**Protein abundance in human jejunal enteroids grown in Matrigel under differentiation conditions (rows 1–240 of 6720)**

Enteroids are three-dimensional epithelial cultures grown from adult intestinal stem cells isolated from crypts of donor jejunum. These enteroids were kept embedded in Matrigel, a mouse tumour-derived basement membrane gel, and switched to a differentiation-promoting medium for six days. Proteins matching only mouse sequences were removed to exclude residual Matrigel.

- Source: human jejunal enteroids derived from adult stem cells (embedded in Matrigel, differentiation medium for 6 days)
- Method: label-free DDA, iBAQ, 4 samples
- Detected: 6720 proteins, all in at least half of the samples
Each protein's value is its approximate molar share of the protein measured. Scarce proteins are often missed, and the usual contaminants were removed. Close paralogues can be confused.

Histone H2A type 1-H (H2ac12/H2ac15/Hist1h2af/…): 35000 ppm; Histone H2B type 1-M (H2BC14/H2BC15/H2BC9/…): 29000 ppm; Keratin, type I cytoskeletal 18 (KRT18): 26000 ppm; Keratin, type I cytoskeletal 19 (KRT19): 26000 ppm; Keratin, type II cytoskeletal 8 (KRT8): 24000 ppm; Macrophage migration inhibitory factor (MIF): 17000 ppm; Histone H4 (H4c1): 17000 ppm; Actin, cytoplasmic 2 (ACTG1): 14000 ppm; Pyruvate kinase PKM (PKM): 11000 ppm; Tubulin beta-4B chain (Tubb4b): 11000 ppm; Peptidyl-prolyl cis-trans isomerase A (PPIA): 8200 ppm; Ubiquitin-ribosomal protein eS31 fusion protein (RPS27A): 8200 ppm; Glyceraldehyde-3-phosphate dehydrogenase (GAPDH): 7900 ppm.
Cytochrome c oxidase subunit 2 (MT-CO2): 7200 ppm; Tubulin alpha-1B chain (TUBA1B): 7100 ppm; Annexin A2 (ANXA2): 6600 ppm; Glutathione S-transferase P (GSTP1): 6500 ppm; Protein S100-A11 (S100A11): 6100 ppm; Small ribosomal subunit protein uS2 (RPSA/RPSA2): 6000 ppm; ATP synthase F(1) complex subunit beta, mitochondrial (ATP5F1B): 5800 ppm; L-lactate dehydrogenase A chain (LDHA): 5700 ppm; 14-3-3 protein zeta/delta (YWHAZ): 5600 ppm; Alpha-enolase (ENO1): 5500 ppm; Profilin-1 (PFN1): 5500 ppm; Cystatin-B (CSTB): 5300 ppm; Annexin A4 (ANXA4): 5100 ppm.
Thioredoxin (TXN): 4800 ppm; Apoptosis regulator BAX (BAX): 4500 ppm; Poly(rC)-binding protein 1 (PCBP1): 4400 ppm; Dolichyl-diphosphooligosaccharide--protein glycosyltransferase subunit DAD1 (Dad1): 4200 ppm; Peroxiredoxin-1 (PRDX1): 4000 ppm; Prothymosin alpha (PTMA): 3900 ppm; Calmodulin-3 (Calm3/Calm2/Calm1): 3800 ppm; Elongation factor 1-alpha 1 (EEF1A1/EEF1A1P5): 3500 ppm; Heat shock protein HSP 90-alpha (HSP90AA1): 3400 ppm; Cofilin-1 (CFL1): 3400 ppm; Histone H1.2 (H1-2): 3400 ppm; Prohibitin 1 (PHB1): 3100 ppm; Histone H1.5 (H1-5): 3000 ppm.
Phosphoglycerate kinase 1 (PGK1): 3000 ppm; ATP synthase F(1) complex subunit alpha, mitochondrial (ATP5F1A): 2900 ppm; L-lactate dehydrogenase B chain (LDHB): 2900 ppm; ATP synthase F(0) complex subunit f, mitochondrial (ATP5MF): 2700 ppm; 14-3-3 protein epsilon (Ywhae): 2700 ppm; Myosin regulatory light chain 12A (MYL12A): 2600 ppm; Tubulin beta-5 chain (Tubb5): 2600 ppm; Fructose-bisphosphate aldolase A (ALDOA): 2600 ppm; Large ribosomal subunit protein P1 (RPLP1): 2500 ppm; Triosephosphate isomerase (TPI1): 2500 ppm; Persulfide dioxygenase ETHE1, mitochondrial (ETHE1): 2500 ppm; Transgelin-2 (TAGLN2): 2400 ppm; 10 kDa heat shock protein, mitochondrial (HSPE1): 2400 ppm.
Protein disulfide-isomerase A6 (PDIA6): 2300 ppm; Heterogeneous nuclear ribonucleoprotein K (Hnrnpk): 2300 ppm; Keratin, type II cytoskeletal 7 (KRT7): 2300 ppm; Small ribosomal subunit protein eS28 (Rps28): 2300 ppm; Malate dehydrogenase, mitochondrial (MDH2): 2200 ppm; Heat shock cognate 71 kDa protein (HSPA8): 2200 ppm; ADP/ATP translocase 3 (SLC25A6): 2200 ppm; Proteasome subunit beta type-4 (PSMB4): 2100 ppm; ADP-ribosylation factor 1 (Arf1): 2100 ppm; Carbonic anhydrase 9 (CA9): 2100 ppm; Leukocyte elastase inhibitor (SERPINB1): 2100 ppm; Olfactomedin-4 (OLFM4): 2100 ppm; Alpha-actinin-4 (ACTN4): 2000 ppm.
Peroxiredoxin-6 (PRDX6): 2000 ppm; 60 kDa heat shock protein, mitochondrial (HSPD1): 2000 ppm; Small ribosomal subunit protein uS3 (RPS3): 2000 ppm; Anterior gradient protein 2 homolog (AGR2): 1900 ppm; Fatty acid synthase (FASN): 1900 ppm; Microsomal glutathione S-transferase 2 (MGST2): 1900 ppm; Large ribosomal subunit protein P2 (RPLP2): 1900 ppm; Heterogeneous nuclear ribonucleoproteins A2/B1 (HNRNPA2B1): 1900 ppm; Cathepsin E (CTSE): 1800 ppm; Elongation factor 2 (EEF2): 1800 ppm; Endoplasmin (HSP90B1): 1800 ppm; Dihydropyrimidinase-related protein 2 (DPYSL2): 1800 ppm; Heterogeneous nuclear ribonucleoproteins C1/C2 (HNRNPC): 1700 ppm.
Serine/arginine-rich splicing factor 3 (Srsf3): 1700 ppm; Histone H3.2 (H3C15): 1700 ppm; Complement component 1 Q subcomponent-binding protein, mitochondrial (C1QBP): 1700 ppm; Proteasome subunit beta type-6 (PSMB6): 1700 ppm; Tubulin beta-8 chain (TUBB8/TUBB8B): 1700 ppm; Aldehyde dehydrogenase, mitochondrial (ALDH2): 1700 ppm; Proteolipid protein 2 (PLP2): 1700 ppm; Glucose-6-phosphate isomerase (GPI): 1600 ppm; ADP-ribosylation factor 4 (ARF4): 1600 ppm; Chloride intracellular channel protein 1 (CLIC1): 1600 ppm; Galectin-3-binding protein (LGALS3BP): 1600 ppm; Galectin-3 (LGALS3): 1600 ppm; Small ribosomal subunit protein RACK1 (Rack1): 1600 ppm.
Exportin-2 (CSE1L): 1600 ppm; Guanine nucleotide-binding protein G(I)/G(S)/G(T) subunit beta-2 (Gnb2): 1600 ppm; Methylsterol monooxygenase 1 (MSMO1): 1600 ppm; Neutral alpha-glucosidase AB (GANAB): 1600 ppm; Protein S100-A6 (S100A6): 1600 ppm; Small ribosomal subunit protein uS7 (RPS5): 1600 ppm; Endoplasmic reticulum chaperone BiP (HSPA5): 1500 ppm; Superoxide dismutase [Cu-Zn] (SOD1): 1500 ppm; Adenine phosphoribosyltransferase (APRT): 1500 ppm; GTP-binding nuclear protein Ran (Ran): 1500 ppm; 3-hydroxyacyl-CoA dehydrogenase type-2 (HSD17B10): 1500 ppm; Synaptogyrin-2 (SYNGR2): 1500 ppm; Large ribosomal subunit protein eL22 (Rpl22): 1400 ppm.
Large ribosomal subunit protein uL11 (Rpl12): 1400 ppm; Non-selective voltage-gated ion channel VDAC1 (VDAC1): 1400 ppm; Prelamin-A/C (LMNA): 1400 ppm; Peroxiredoxin-2 (PRDX2): 1400 ppm; Small nuclear ribonucleoprotein G (SNRPG/SNRPGP15): 1400 ppm; Ubiquitin-like FUBI-ribosomal protein eS30 fusion protein (Fau): 1400 ppm; Small ribosomal subunit protein mS26 (MRPS26): 1300 ppm; Elongation factor 1-gamma (EEF1G): 1300 ppm; Small ribosomal subunit protein eS25 (Rps25): 1300 ppm; Elongation factor 1-delta (EEF1D): 1300 ppm; Small nuclear ribonucleoprotein F (Snrpf): 1300 ppm; Galectin-4 (LGALS4): 1300 ppm; Small ribosomal subunit protein eS8 (Rps8): 1300 ppm.
Prohibitin-2 (PHB2): 1300 ppm; Myosin light polypeptide 6 (Myl6): 1300 ppm; Heat shock protein HSP 90-beta (HSP90AB1): 1300 ppm; Anterior gradient protein 3 (AGR3): 1300 ppm; Heterogeneous nuclear ribonucleoprotein D0 (HNRNPD): 1200 ppm; Annexin A5 (ANXA5): 1200 ppm; Heterogeneous nuclear ribonucleoprotein H (HNRNPH1): 1200 ppm; ATP synthase F(0) complex subunit k, mitochondrial (ATP5MK): 1200 ppm; Protein disulfide-isomerase A3 (PDIA3): 1200 ppm; 3-beta-hydroxysteroid-Delta(8),Delta(7)-isomerase (EBP): 1200 ppm; Multifunctional methyltransferase subunit TRM112-like protein (TRMT112): 1200 ppm; Cytochrome b-c1 complex subunit 8 (UQCRQ): 1200 ppm; Ras-related protein Rab-6A (RAB6A): 1200 ppm.
14-3-3 protein beta/alpha (YWHAB): 1200 ppm; Lysozyme C (LYZ): 1200 ppm; Small ribosomal subunit protein uS5 (RPS2): 1200 ppm; Carbonyl reductase [NADPH] 1 (CBR1): 1200 ppm; Protein NDRG1 (NDRG1): 1200 ppm; SRA stem-loop-interacting RNA-binding protein, mitochondrial (SLIRP): 1200 ppm; Cytochrome c oxidase subunit 7A2, mitochondrial (COX7A2): 1200 ppm; Calnexin (CANX): 1100 ppm; BH3-interacting domain death agonist (BID): 1100 ppm; Eukaryotic initiation factor 4A-I (Eif4a1): 1100 ppm; Fructose-bisphosphate aldolase C (ALDOC): 1100 ppm; Ras-related protein Rab-1A (Rab1a): 1100 ppm; Small ribosomal subunit protein eS19 (RPS19): 1100 ppm.
Annexin A10 (ANXA10): 1100 ppm; Creatine kinase U-type, mitochondrial (CKMT1A): 1100 ppm; Calpain small subunit 1 (CAPNS1): 1100 ppm; Putative ribosomal protein eL39-like 5 (RPL39P5/RPL39): 1100 ppm; 6-phosphogluconolactonase (PGLS): 1100 ppm; Microsomal glutathione S-transferase 1 (MGST1): 1100 ppm; ATP synthase F(1) complex subunit delta, mitochondrial (ATP5F1D): 1100 ppm; D-3-phosphoglycerate dehydrogenase (PHGDH): 1000 ppm; Phosphoglycerate mutase 1 (Pgam1): 1000 ppm; Transitional endoplasmic reticulum ATPase (Vcp): 1000 ppm; High mobility group protein HMG-I/HMG-Y (HMGA1): 1000 ppm; Heterogeneous nuclear ribonucleoprotein A0 (HNRNPA0): 1000 ppm; sn-1-specific diacylglycerol lipase ABHD11 (ABHD11): 1000 ppm.
Small ribosomal subunit protein eS12 (Rps12): 1000 ppm; Cathepsin D (CTSD): 1000 ppm; Serine hydroxymethyltransferase, mitochondrial (SHMT2): 990 ppm; Large ribosomal subunit protein uL30 (RPL7): 990 ppm; Very long-chain specific acyl-CoA dehydrogenase, mitochondrial (ACADVL): 990 ppm; Actin-related protein 2/3 complex subunit 4 (Arpc4): 980 ppm; Aldehyde dehydrogenase 1A1 (ALDH1A1): 980 ppm; 14-3-3 protein theta (YWHAQ): 980 ppm; Squalene synthase (FDFT1): 980 ppm; Aflatoxin B1 aldehyde reductase member 2 (AKR7A2): 970 ppm; NAD(P)H dehydrogenase [quinone] 1 (NQO1): 970 ppm; Histone H3.1 (H3c1): 970 ppm; Thiosulfate sulfurtransferase (TST): 970 ppm.
Nicotinate phosphoribosyltransferase (NAPRT): 960 ppm; Heterogeneous nuclear ribonucleoprotein A1 (Hnrnpa1): 960 ppm; Nucleoside diphosphate kinase B (NME2/NME2P1): 950 ppm; Platelet-activating factor acetylhydrolase IB subunit alpha1 (PAFAH1B3): 950 ppm; Small ribosomal subunit protein uS15 (Rps13): 930 ppm; Junction plakoglobin (JUP): 920 ppm; Ubiquilin-1 (UBQLN1): 920 ppm; Small ribosomal subunit protein uS4 (Rps9): 910 ppm; Protein disulfide-isomerase (P4HB): 910 ppm; Large ribosomal subunit protein uL10 (RPLP0/RPLP0P6): 900 ppm; Proteasome activator complex subunit 1 (PSME1): 890 ppm; Large ribosomal subunit protein eL8 (RPL7A): 890 ppm; Tropomyosin alpha-4 chain (TPM4): 880 ppm.
Large ribosomal subunit protein eL20 (RPL18A): 870 ppm; Integrin beta-4 (ITGB4): 860 ppm; Thioredoxin-dependent peroxide reductase, mitochondrial (PRDX3): 860 ppm; Large ribosomal subunit protein eL13 (RPL13): 860 ppm; Ribonuclease inhibitor (RNH1): 860 ppm; Small ribosomal subunit protein uS17 (Rps11): 850 ppm; T-complex protein 1 subunit gamma (CCT3): 850 ppm; Y-box-binding protein 1 (YBX1): 850 ppm; Ubiquitin-like modifier-activating enzyme 1 (UBA1): 840 ppm; Glucose-6-phosphate 1-dehydrogenase (G6PD): 840 ppm; Large ribosomal subunit protein eL38 (Rpl38): 840 ppm; 3-mercaptopyruvate sulfurtransferase (MPST): 830 ppm; ATP synthase F(0) complex subunit g, mitochondrial (ATP5MG): 830 ppm.
HLA class I histocompatibility antigen, A alpha chain (HLA-A): 830 ppm; Endoplasmic reticulum resident protein 29 (ERP29): 830 ppm; Tubulin beta-2B chain (Tubb2b): 820 ppm; Peroxiredoxin-5, mitochondrial (PRDX5): 820 ppm; Dolichyl-diphosphooligosaccharide--protein glycosyltransferase 48 kDa subunit (DDOST): 810 ppm; Annexin A1 (ANXA1): 810 ppm; NADH dehydrogenase [ubiquinone] 1 alpha subcomplex subunit 13 (NDUFA13): 800 ppm; Large ribosomal subunit protein uL14 (Rpl23): 800 ppm; T-complex protein 1 subunit beta (CCT2): 800 ppm; Dolichyl-diphosphooligosaccharide--protein glycosyltransferase subunit 2 (RPN2): 800 ppm; ATP synthase peripheral stalk subunit OSCP, mitochondrial (ATP5PO): 790 ppm; Heterogeneous nuclear ribonucleoprotein M (HNRNPM): 790 ppm; Long-chain-fatty-acid--CoA ligase 5 (ACSL5): 780 ppm.
Annexin A3 (ANXA3): 780 ppm; T-complex protein 1 subunit alpha (TCP1): 770 ppm; Fatty acid-binding protein, liver (FABP1): 770 ppm; Derlin-1 (DERL1): 770 ppm; Mitochondrial import receptor subunit TOM22 homolog (TOMM22): 760 ppm; Peptidyl-prolyl cis-trans isomerase B (PPIB): 760 ppm; Solute carrier family 2, facilitated glucose transporter member 1 (SLC2A1): 750 ppm; Cytochrome c (CYCS): 740 ppm; Ubiquitin-conjugating enzyme E2 D3 (UBE2D3): 730 ppm; Eukaryotic translation initiation factor 6 (EIF6): 730 ppm; Aldo-keto reductase family 7 member A3 (AKR7A3): 730 ppm; Cytochrome c oxidase subunit 5A, mitochondrial (COX5A): 730 ppm; Tapasin (TAPBP): 720 ppm.
Non-selective voltage-gated ion channel VDAC2 (VDAC2): 720 ppm; Ras-related protein Rab-11B (RAB11B): 720 ppm; 6-phosphogluconate dehydrogenase, decarboxylating (PGD): 720 ppm; Ras-related protein Rab-7a (Rab7a): 720 ppm; Myosin-9 (MYH9): 720 ppm; Lanosterol synthase (LSS): 720 ppm; Serine/threonine-protein phosphatase 2A catalytic subunit beta isoform (Ppp2cb): 710 ppm; Pterin-4-alpha-carbinolamine dehydratase (PCBD1): 710 ppm; Surfeit locus protein 4 (Surf4): 710 ppm; Aspartate aminotransferase, mitochondrial (GOT2): 710 ppm; Transmembrane protein 33 (TMEM33): 700 ppm; Ras-related protein Rab-5C (RAB5C): 700 ppm; CD9 antigen (CD9): 700 ppm.
ADP/ATP translocase 2 (SLC25A5): 700 ppm; Large ribosomal subunit protein eL14 (RPL14): 690 ppm; Claudin-3 (CLDN3): 690 ppm; Sideroflexin-3 (SFXN3): 690 ppm; Rab GDP dissociation inhibitor beta (GDI2): 690 ppm; Aminopeptidase B (RNPEP): 680 ppm.

Histones and the simple-epithelial keratins 8, 18 and 19 lead the list, together with glycolytic enzymes such as PKM, GAPDH, LDHA and ENO1. Absorptive enterocyte markers are not among the most abundant proteins in this format. Matrix proteins with sequences identical in mouse and human could still be carried over from the gel.